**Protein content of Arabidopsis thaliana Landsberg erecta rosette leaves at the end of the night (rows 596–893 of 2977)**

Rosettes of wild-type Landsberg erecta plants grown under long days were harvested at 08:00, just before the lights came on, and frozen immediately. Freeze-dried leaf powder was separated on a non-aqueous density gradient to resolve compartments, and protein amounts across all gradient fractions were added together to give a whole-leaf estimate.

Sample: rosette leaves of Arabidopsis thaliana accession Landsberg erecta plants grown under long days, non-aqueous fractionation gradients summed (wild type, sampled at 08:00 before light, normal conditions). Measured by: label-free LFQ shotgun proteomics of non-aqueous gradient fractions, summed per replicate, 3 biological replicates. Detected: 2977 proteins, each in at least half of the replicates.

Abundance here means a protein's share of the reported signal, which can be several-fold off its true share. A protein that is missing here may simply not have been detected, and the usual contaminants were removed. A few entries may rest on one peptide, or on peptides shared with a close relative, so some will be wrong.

gene	protein id	name	share (ppm)
At4g09040	AT4G09040	RNA-binding (RRM/RBD/RNP motifs) family protein	110
At1g67350	AT1G67350	unknown protein	110
At3g11400	AT3G11400	eukaryotic translation initiation factor 3G1	110
RPS26C	Q9LYK9	Small ribosomal subunit protein eS26x	110
CAD9	P42734	Probable cinnamyl alcohol dehydrogenase 9	110
NAP1;2	Q9ZUP3	Nucleosome assembly protein 1;2	110
DAPF	Q9LFG2	Diaminopimelate epimerase, chloroplastic	100
AAE3	Q9SMT7	Oxalate--CoA ligase	100
At4g24930	Q9SW33	Thylakoid lumenal 17.9 kDa protein, chloroplastic	100
ATPC	Q96250	ATP synthase subunit gamma, mitochondrial	100
CYP28	O65220	Peptidyl-prolyl cis-trans isomerase CYP28, chloroplastic	100
At2g23120	AT2G23120	Late embryogenesis abundant protein, group 6	100
SOQ1	Q8VZ10	Protein SUPPRESSOR OF QUENCHING 1, chloroplastic	100
SHM3	Q94JQ3	Serine hydroxymethyltransferase 3, chloroplastic	100
AT3G23700.1	AT3G23700.1	Nucleic acid-binding proteins superfamily	100
GLX2-2	O24496	Hydroxyacylglutathione hydrolase cytoplasmic	100
BPA1	Q9LFD5	Binding partner of ACD11 1	100
CYS4	Q84WT8	Cysteine proteinase inhibitor 4	100
TIL	Q9FGT8	Temperature-induced lipocalin-1	100
HOP2	Q5XEP2	Hsp70-Hsp90 organizing protein 2	99
TUBB9	P29517	Tubulin beta-9 chain	99
CHLI2	Q5XF33	Magnesium-chelatase subunit ChlI-2, chloroplastic	99
At5g42765	AT5G42765	INVOLVED IN: biological_process unknown	98
PDF1B	Q9FUZ2	Peptide deformylase 1B, chloroplastic/mitochondrial	97
GRF2	Q01525	14-3-3-like protein GF14 omega	97
CCT7	Q9SF16	T-complex protein 1 subunit eta	97
AIG2B	Q9MBH2	Protein AIG2 B	97
At4g09670	Q9SZ83	Uncharacterized oxidoreductase At4g09670	97
GRF10	P48347	14-3-3-like protein GF14 epsilon	97
AT4G39960.1	AT4G39960.1	Molecular chaperone Hsp40/DnaJ family protein	97
TS1	Q9S7B5	Threonine synthase 1, chloroplastic	97
IDH5	Q945K7	Isocitrate dehydrogenase [NAD] catalytic subunit 5, mitochondrial	96
ATHX	Q8LD49	Thioredoxin X, chloroplastic	96
At2g21620	AT2G21620	Adenine nucleotide alpha hydrolases-like superfamily protein	96
IPMS2	Q9C550	2-isopropylmalate synthase 2, chloroplastic	96
HCF101	Q6STH5	Fe-S cluster assembly factor HCF101, chloroplastic	95
RPS3AA	Q9CAV0	Small ribosomal subunit protein eS1z	95
KDSA1	Q9AV97	2-dehydro-3-deoxyphosphooctonate aldolase 1	95
At3g26460	AT3G26460	Polyketide cyclase/dehydrase and lipid transport superfamily protein	95
PPD1	O23403	PsbP domain-containing protein 1, chloroplastic	95
rps14	P56804	Small ribosomal subunit protein uS14c	95
FKBP15-2	Q38936	Peptidyl-prolyl cis-trans isomerase FKBP15-2	95
RPL35	Q8VZ55	Large ribosomal subunit protein bL35c	95
At1g73230	Q9CAT7	Nascent polypeptide-associated complex subunit beta	94
CARB	Q42601	Carbamoyl phosphate synthase arginine-specific large chain, chloroplastic	94
RPL10A	Q93VT9	Large ribosomal subunit protein uL16z	94
At2g27680	AT2G27680	NAD(P)-linked oxidoreductase superfamily protein	94
ARP1	P17094	Large ribosomal subunit protein uL3z	94
RPS5B	P51427	Small ribosomal subunit protein uS7y	94
BIP1	Q9LKR3	Heat shock 70 kDa protein BIP1	94
OTC	O50039	Ornithine transcarbamylase, chloroplastic	94
DGR2	Q94F20	Protein DUF642 L-GALACTONO-1,4-LACTONE-RESPONSIVE GENE 2	94
RPL6	O23049	Large ribosomal subunit protein uL6c	93
RPL17A	Q93VI3	Large ribosomal subunit protein uL22z	93
At5g63680	AT5G63680	Pyruvate kinase family protein	93
PAP4	Q9LU85	Probable plastid-lipid-associated protein 4, chloroplastic	92
At3g58610	Q05758	Ketol-acid reductoisomerase, chloroplastic	92
AT1G15140.1	AT1G15140.1	FAD/NAD(P)-binding oxidoreductase	91
HISN4	Q9SZ30	Imidazole glycerol phosphate synthase hisHF, chloroplastic	90
AGAL1	Q9FT97	Alpha-galactosidase 1	90
ARD3	Q8W108	Acireductone dioxygenase 3	90
CLPP3	Q9SXJ6	ATP-dependent Clp protease proteolytic subunit 3, chloroplastic	90
SUR1	Q9SIV0	S-alkyl-thiohydroximate lyase SUR1	89
AAC1	P31167	ADP,ATP carrier protein 1, mitochondrial	89
At1g54690	Q9S9K7	Probable histone H2AXb	89
YCF54	Q9LVM3	Protein YCF54, chloroplastic	89
PNSB1	Q9S9N6	Photosynthetic NDH subunit of subcomplex B 1, chloroplastic	88
At5g48220	AT5G48220	Aldolase-type TIM barrel family protein	88
LQY1	Q8GSJ6	Protein disulfide-isomerase LQY1, chloroplastic	88
At2g35040	AT2G35040	AICARFT/IMPCHase bienzyme family protein	88
GSTF6	P42760	Glutathione S-transferase F6	87
ALDH6B2	Q0WM29	Methylmalonate-semialdehyde dehydrogenase [acylating], mitochondrial	87
NEET	Q9FLI7	CDGSH iron-sulfur domain-containing protein NEET	87
CYP74A	Q96242	Allene oxide synthase, chloroplastic	87
At1g77060	O49290	Carboxyvinyl-carboxyphosphonate phosphorylmutase, chloroplastic	87
MAP1B	Q9FV52	Methionine aminopeptidase 1B, chloroplastic	87
PLDALPHA1	Q38882	Phospholipase D alpha 1	86
SBT1.7	O65351	Subtilisin-like protease SBT1.7	86
FFC	P37107	Signal recognition particle subunit SRP54, chloroplastic	86
At1g08110	Q8H0V3	Lactoylglutathione lyase	85
RPP0B	Q42112	Large ribosomal subunit protein uL10y	85
AT4G21445.1	AT4G21445.1	unknown protein	85
At2g25970	AT2G25970	KH domain-containing protein	85
CAS	Q9FN48	Calcium sensing receptor, chloroplastic	84
At2g30620	P26569	Histone H1.2	84
At2g40660	AT2G40660	Nucleic acid-binding, OB-fold-like protein	84
DDI1	Q1EBV4	Protein DNA-DAMAGE INDUCIBLE 1	83
At2g39080	AT2G39080	NAD(P)-binding Rossmann-fold superfamily protein	83
rpl16	P56793	Large ribosomal subunit protein uL16c	83
SUFE1	Q84W65	SufE-like protein 1, chloroplastic/mitochondrial	83
DSP4	Q9FEB5	Phosphoglucan phosphatase DSP4, chloroplastic	83
At3g13860	Q93ZM7	Chaperonin CPN60-like 2, mitochondrial	82
DPE2	Q8RXD9	4-alpha-glucanotransferase DPE2	82
HINT1	Q8GUN2	Adenylylsulfatase HINT1	82
PHB3	O04331	Prohibitin-3, mitochondrial	82
QCR6-1	Q0WWE3	Cytochrome b-c1 complex subunit 6-1, mitochondrial	82
GAPC2	Q9FX54	Glyceraldehyde-3-phosphate dehydrogenase GAPC2, cytosolic	81
RBG5	Q9C909	Glycine-rich RNA-binding protein 5, mitochondrial	81
AT3G07480.1	AT3G07480.1	2Fe-2S ferredoxin-like superfamily protein	81
RANBP1B	Q8RWG8	Ran-binding protein 1 homolog b	81
At4g38220	AT4G38220	Peptidase M20/M25/M40 family protein	81
HOL1	Q0WP12	Thiocyanate methyltransferase 1	81
CCT5	O04450	T-complex protein 1 subunit epsilon	80
GAMMACA3	Q94AU7	Gamma carbonic anhydrase 3, mitochondrial	80
FBA3	Q9ZU52	Fructose-bisphosphate aldolase 3, chloroplastic	80
GWD3	Q6ZY51	Phosphoglucan, water dikinase, chloroplastic	80
At1g42960	AT1G42960	expressed protein localized to the inner membrane of the chloroplast.	80
TUBB7	P29515	Tubulin beta-7 chain	80
RH3	Q8L7S8	DEAD-box ATP-dependent RNA helicase 3, chloroplastic	79
RPS5A	Q9ZUT9	Small ribosomal subunit protein uS7z	79
RPS15AA	P42798	Small ribosomal subunit protein uS8z/uS8w	79
At1g71500	AT1G71500	Rieske (2Fe-2S) domain-containing protein	79
NTF2B	Q9C7F5	Nuclear transport factor 2B	79
CYP20-1	Q9SP02	Peptidyl-prolyl cis-trans isomerase CYP20-1	79
At4g10480	Q9SZY1	Nascent polypeptide-associated complex subunit alpha-like protein 4	78
At5g11200	AT5G11200	DEAD/DEAH box RNA helicase family protein	78
RHM1	Q9SYM5	Trifunctional UDP-glucose 4,6-dehydratase/UDP-4-keto-6-deoxy-D-glucose 3,5-epimerase/UDP-4-keto-L-rhamnose-reductase RHM1	78
At1g01080	AT1G01080	RNA-binding (RRM/RBD/RNP motifs) family protein	78
SDH1-1	O82663	Succinate dehydrogenase [ubiquinone] flavoprotein subunit 1, mitochondrial	78
At5g13980	Q8LPJ3	Probable alpha-mannosidase At5g13980	77
CCT6A	Q9M888	T-complex protein 1 subunit zeta 1	77
RPN11	Q9LT08	26S proteasome non-ATPase regulatory subunit 14 homolog	77
ACO1	Q42560	Aconitate hydratase 1	76
FTSH8	Q8W585	ATP-dependent zinc metalloprotease FTSH 8, chloroplastic	76
TIC62	Q8H0U5	Protein TIC 62, chloroplastic	76
LHCB4.1	Q07473	Chlorophyll a-b binding protein CP29.1, chloroplastic	76
DEGP8	Q9LU10	Protease Do-like 8, chloroplastic	76
ATTI3	O22867	Defensin-like protein 194	76
PPOX1	P55826	Protoporphyrinogen oxidase 1, chloroplastic	76
ASN2	Q9LV77	Asparagine synthetase [glutamine-hydrolyzing] 2	76
At5g16400	Q9XFH9	Thioredoxin F2, chloroplastic	76
AT1G15820.1	AT1G15820.1	light harvesting complex photosystem II subunit 6	76
RPS13B	P59224	Small ribosomal subunit protein uS15y	75
GATA	Q9LI77	Glutamyl-tRNA(Gln) amidotransferase subunit A, chloroplastic/mitochondrial	75
PKP2	Q9FLW9	Plastidial pyruvate kinase 2	75
GDI2	O24653	Guanosine nucleotide diphosphate dissociation inhibitor 2	75
At3g11710	Q9ZPI1	Lysine--tRNA ligase, cytoplasmic	75
PFD2	Q9LJ98	Prefoldin subunit 2	75
At1g18070	AT1G18070	Translation elongation factor EF1A/initiation factor IF2gamma family protein	75
IMPL1	Q94F00	Phosphatase IMPL1, chloroplastic	75
At5g64460	Q9FGF0	Phosphoglycerate mutase-like protein 1	74
MDAR2	Q93WJ8	Monodehydroascorbate reductase 2	74
At2g44310	AT2G44310	Calcium-binding EF-hand family protein	74
CHL	Q9STS7	Chloroplastic lipocalin	74
P23-1	Q8L7U4	Co-chaperone protein p23-1	74
ECT2	Q9LJE5	YTH domain-containing protein ECT2	74
PPD4	O49292	PsbP domain-containing protein 4, chloroplastic	74
THIC	O82392	Phosphomethylpyrimidine synthase, chloroplastic	74
ATX1	Q94BT9	Copper transport protein ATX1	73
ACLB-1	Q9C522	ATP-citrate synthase beta chain protein 1	73
AT5G44020.1	AT5G44020.1	HAD superfamily, subfamily IIIB acid phosphatase	73
DJ1B	Q9MAH3	Protein DJ-1 homolog B	73
PGD2	Q9FWA3	6-phosphogluconate dehydrogenase, decarboxylating 2	73
SOT18	Q9C9C9	Cytosolic sulfotransferase 18	72
YchF1	Q9SA73	Obg-like ATPase 1	72
At1g43560	Q8L7S9	Thioredoxin Y2, chloroplastic	72
At5g47890	Q9FIJ2	NADH dehydrogenase [ubiquinone] 1 alpha subcomplex subunit 2	72
At5g13850	Q6ICZ8	Nascent polypeptide-associated complex subunit alpha-like protein 3	72
PAP9	Q9M2P7	Probable plastid-lipid-associated protein 9, chloroplastic	72
RPL26A	P51414	Large ribosomal subunit protein uL24z	72
NTR2	Q39242	Thioredoxin reductase 2	71
UP3	Q9SIP1	Stress-response A/B barrel domain-containing protein UP3	71
VHA-F	Q9ZQX4	V-type proton ATPase subunit F	71
TSB1	P14671	Tryptophan synthase beta chain 1, chloroplastic	71
DEGP5	Q9SEL7	Protease Do-like 5, chloroplastic	71
AT1G29250.1	AT1G29250.1	Alba DNA/RNA-binding protein	71
OASC	Q43725	Cysteine synthase, mitochondrial	71
RPS25E	Q9T029	Small ribosomal subunit protein eS25w	71
CRT1	O04151	Calreticulin-1	71
CAO	O22265	Signal recognition particle 43 kDa protein, chloroplastic	70
RPL18B	P42791	Large ribosomal subunit protein eL18y	70
TSN1	Q8VZG7	Ribonuclease TUDOR 1	70
DSK2B	Q9SII8	Ubiquitin domain-containing protein DSK2b	70
CXE12	Q9SMN0	Probable carboxylesterase 12	70
At4g22670	Q93YR3	FAM10 family protein At4g22670	70
GRXS12	Q8LBS4	Monothiol glutaredoxin-S12, chloroplastic	69
RPL5B	P49227	Large ribosomal subunit protein uL18y	69
FKBP16-1	Q944B0	Peptidyl-prolyl cis-trans isomerase FKBP16-1, chloroplastic	69
At1g80480	AT1G80480	plastid transcriptionally active 17	69
RPL35A	Q9SF53	Large ribosomal subunit protein uL29z	68
PAG1	O23715	Proteasome subunit alpha type-3	68
JAL35	O04309	Jacalin-related lectin 35	68
RPL13AA	Q9SFU1	Large ribosomal subunit protein uL13z	68
DAPB1	O80574	4-hydroxy-tetrahydrodipicolinate reductase 1, chloroplastic	68
PAC1	O81148	Proteasome subunit alpha type-4-A	68
REC2	F4JKH6	Protein REDUCED CHLOROPLAST COVERAGE 2	68
FKBP19	Q9LYR5	Peptidyl-prolyl cis-trans isomerase FKBP19, chloroplastic	68
At1g21680	AT1G21680	DPP6 N-terminal domain-like protein	68
GLN1-1	Q56WN1	Glutamine synthetase cytosolic isozyme 1-1	68
RPL17	Q9M385	Large ribosomal subunit protein bL17c	68
SDH5	Q9SX77	Succinate dehydrogenase subunit 5, mitochondrial	67
MBF1A	Q9SJI8	Multiprotein-bridging factor 1a	67
DRP2B	Q9LQ55	Dynamin-2B	67
ISPF	Q9CAK8	2-C-methyl-D-erythritol 2,4-cyclodiphosphate synthase, chloroplastic	67
E1 ALPHA	P52901	Pyruvate dehydrogenase E1 component subunit alpha-1, mitochondrial	67
GLX1	O65398	Lactoylglutathione lyase GLX1	66
PIFI	Q9LVZ5	Protein POST-ILLUMINATION CHLOROPHYLL FLUORESCENCE INCREASE, chloroplastic	66
At2g32240	AT2G32240	FUNCTIONS IN: molecular_function unknown	66
At2g14880	AT2G14880	SWIB/MDM2 domain superfamily protein	66
DEGP2	O82261	Protease Do-like 2, chloroplastic	66
AT5G16660.2	AT5G16660.2	unknown protein	66
rps19	P56808	Small ribosomal subunit protein uS19c	66
CYCLASE1	Q93V74	Cyclase-like protein 1	66
RPT1A	Q9SSB5	26S proteasome regulatory subunit 7 homolog A	66
PHOS32	Q8VYN9	Universal stress protein PHOS32	66
At1g23190	O49299	Probable phosphoglucomutase, cytoplasmic 1	66
GRXC4	Q8LFQ6	Glutaredoxin-C4	65
RAF1.2	Q9SR19	Rubisco accumulation factor 1.2, chloroplastic	65
RPL6A	Q9FZ76	Large ribosomal subunit protein eL6z	65
At5g47030	Q96252	ATP synthase subunit delta', mitochondrial	65
BCAT3	Q9M401	Branched-chain-amino-acid aminotransferase 3, chloroplastic	65
GRP3	Q9SL15	Glycine-rich protein 3	65
FD1	O04090	Ferredoxin-1, chloroplastic	65
KAT5	Q570C8	3-ketoacyl-CoA thiolase 5, peroxisomal	64
VHA-C	Q9SDS7	V-type proton ATPase subunit C	64
SKP1A	Q39255	SKP1-like protein 1A	64
APK1	Q43295	Adenylyl-sulfate kinase 1, chloroplastic	64
TIM10	Q9ZW33	Mitochondrial import inner membrane translocase subunit TIM10	64
CCD1	O65572	Carotenoid 9,10(9',10')-cleavage dioxygenase 1	64
PTAC5	A1A6M1	Protein disulfide isomerase pTAC5, chloroplastic	63
SSU2	Q9ZW84	3-isopropylmalate dehydratase small subunit 2	63
SAM2	P17562	S-adenosylmethionine synthase 2	63
RPL4D	P49691	Large ribosomal subunit protein uL4y	63
At1g29880	O23627	Glycine--tRNA ligase, mitochondrial 1	63
At4g28440	O49453	Uncharacterized protein At4g28440	63
SBE2.2	Q9LZS3	1,4-alpha-glucan-branching enzyme 2-2, chloroplastic/amyloplastic	63
PSAK	Q9SUI5	Photosystem I reaction center subunit psaK, chloroplastic	63
FKBP20-2	Q0WRJ7	Peptidyl-prolyl cis-trans isomerase FKBP20-2, chloroplastic	62
PAA1	O81146	Proteasome subunit alpha type-6-A	62
At4g11175	O82499	Translation initiation factor IF-1, chloroplastic	62
CSP2	Q41188	Cold shock protein 2	62
MAP65-1	Q9FLP0	65-kDa microtubule-associated protein 1	62
VHA-D	Q9XGM1	V-type proton ATPase subunit D	61
FUM1	P93033	Fumarate hydratase 1, mitochondrial	61
MLP43	Q9SSK5	MLP-like protein 43	61
At5g37475	AT5G37475	Translation initiation factor eIF3 subunit	61
E1-BETA-2	O64688	Pyruvate dehydrogenase E1 component subunit beta-3, chloroplastic	61
TIM9	Q9XGX9	Mitochondrial import inner membrane translocase subunit TIM9	61
RPP1C	Q8LEQ0	Large ribosomal subunit protein P1y	61
ACR12	Q9LZ23	ACT domain-containing protein ACR12	61
SS1	Q9FNF2	Starch synthase 1, chloroplastic/amyloplastic	61
HOP1	Q9LNB6	Hsp70-Hsp90 organizing protein 1	61
MES3	O80477	Methylesterase 3	61
RBP45B	Q9SAB3	Polyadenylate-binding protein RBP45B	61
AT2G04039.1	AT2G04039.1	unknown protein	60
GGAT2	Q9S7E9	Glutamate--glyoxylate aminotransferase 2	60
IDH1	Q8LFC0	Isocitrate dehydrogenase [NAD] regulatory subunit 1, mitochondrial	60
PRP19B	O22785	Pre-mRNA-processing factor 19 homolog 2	60
NUCL1	Q9FVQ1	Nucleolin 1	60
At1g29850	AT1G29850	double-stranded DNA-binding family protein	60
AT3G52500.1	AT3G52500.1	Eukaryotic aspartyl protease family protein	60
BFRUCT4	Q39041	Acid beta-fructofuranosidase 4, vacuolar	60
At5g01650	AT5G01650	Tautomerase/MIF superfamily protein	59
At1g31160	AT1G31160	HISTIDINE TRIAD NUCLEOTIDE-BINDING 2	59
At3g52990	AT3G52990	Pyruvate kinase family protein	59
At3g11930	AT3G11930	Adenine nucleotide alpha hydrolases-like superfamily protein	59
GATC	F4JV80	Glutamyl-tRNA(Gln) amidotransferase subunit C, chloroplastic/mitochondrial	59
At5g53620	AT5G53620	unknown protein	59
PAF1	P34066	Proteasome subunit alpha type-1-A	58
HEME2	O22886	Uroporphyrinogen decarboxylase 2, chloroplastic	58
FTRA1	Q9FHL4	Ferredoxin-thioredoxin reductase subunit A1, chloroplastic	58
OEP161	Q9ZV24	Outer envelope pore protein 16-1, chloroplastic	58
ABCI8	Q9ZS97	Iron-sulfur cluster assembly SufBD family protein ABCI8, chloroplastic	58
At5g22880	Q9FFC0	Histone H2B.10	58
CLPR4	Q8LB10	ATP-dependent Clp protease proteolytic subunit-related protein 4, chloroplastic	57
RAD23D	Q84L30	Ubiquitin receptor RAD23d	57
At4g13200	Q8LDV3	Uncharacterized protein At4g13200, chloroplastic	57
CAM6	Q03509	Calmodulin-6	57
PPDK	O23404	Pyruvate, phosphate dikinase 1, chloroplastic	57
At2g33210	Q8L7B5	Chaperonin CPN60-like 1, mitochondrial	57
BSD2	Q9SN73	Protein BUNDLE SHEATH DEFECTIVE 2, chloroplastic	57
FTRA2	Q8LBP6	Ferredoxin-thioredoxin reductase subunit A2, chloroplastic	57
NLP3	Q8RUF8	Omega-amidase, chloroplastic	57
At5g08530	Q9FNN5	NADH dehydrogenase [ubiquinone] flavoprotein 1, mitochondrial	57
At3g59980	AT3G59980	Nucleic acid-binding, OB-fold-like protein	57
RPL36C	Q9LZ57	Large ribosomal subunit protein eL36x	57
SWO1	F4JP43	Protein SWOLLEN 1	57
DHQS	Q8VYV7	3-dehydroquinate synthase, chloroplastic	57
CRK9	O65469	Putative cysteine-rich receptor-like protein kinase 9	56
At5g66090	AT5G66090	unknown protein	56
PAE7	Q940J8	Pectin acetylesterase 7	56
PHOT2	P93025	Phototropin-2	56
SPP2	Q9SJ66	Probable sucrose-phosphatase 2	56
SKL1	Q9LW20	Probable inactive shikimate kinase like 1, chloroplastic	56
MPA1	Q8H0S9	Puromycin-sensitive aminopeptidase	56
GDPDL1	Q7Y208	Glycerophosphodiester phosphodiesterase GDPDL1	56
MES2	O80476	Methylesterase 2	56
At3g04600	Q9SR15	Tryptophan--tRNA ligase, cytoplasmic	56
CBR2	P83291	NADH-cytochrome b5 reductase-like protein	56
GWD1	Q9SAC6	Alpha-glucan water dikinase 1, chloroplastic	56
At5g17530	AT5G17530	phosphoglucosamine mutase family protein	56
At3g55410	AT3G55410	2-oxoglutarate dehydrogenase, E1 component	55
IPP1	Q38929	Isopentenyl-diphosphate Delta-isomerase I, chloroplastic	55
VDAC1	Q9SRH5	Mitochondrial outer membrane protein porin 1	55
VPS32.2	Q9SZE4	Vacuolar protein sorting-associated protein 32 homolog 2	55
PBB1	O23710	Proteasome subunit beta type-7-A	54
RHON1	Q94K75	Rho-N domain-containing protein 1, chloroplastic	54
NUA	A4GSN8	Nuclear-pore anchor	54